Title: nmt-1, 4-amino-5-hydroxymethyl-2-methylpyrimidine phosphate synthase in Neurospora crassa [A7UXC1]

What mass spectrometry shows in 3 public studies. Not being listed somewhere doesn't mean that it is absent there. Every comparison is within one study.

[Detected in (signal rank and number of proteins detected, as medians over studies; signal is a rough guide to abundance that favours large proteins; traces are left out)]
cultured cells  no. 46 of 3200 (2 studies, 5 to 87)
mycelium  no. 110 of 3600 (1 study)
conidia  no. 690 of 3600 (1 study)